malK Maltose/maltodextrin import ATP-binding protein MalK in Yersinia pestis [Q8ZAS8]

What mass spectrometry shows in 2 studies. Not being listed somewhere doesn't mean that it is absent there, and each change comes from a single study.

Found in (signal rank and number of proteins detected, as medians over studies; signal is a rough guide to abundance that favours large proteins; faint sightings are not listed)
flea proventriculus (Yersinia pestis with Xenopsylla cheopis) [#300 of 1300 (1 study)]
cultured cells [#940 of 1600 (1 study)]

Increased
hdfR deletion vs wild type, grown at 37 °C, in Yersinia pestis KIM10+ grown in LB broth at 37 °C to mid-exponential phase: 1.5x (n=5)

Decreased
hdfR deletion vs wild type, grown at 21 °C, in Yersinia pestis KIM10+ grown in LB broth at 21 °C to mid-exponential phase: 1.9x (n=5)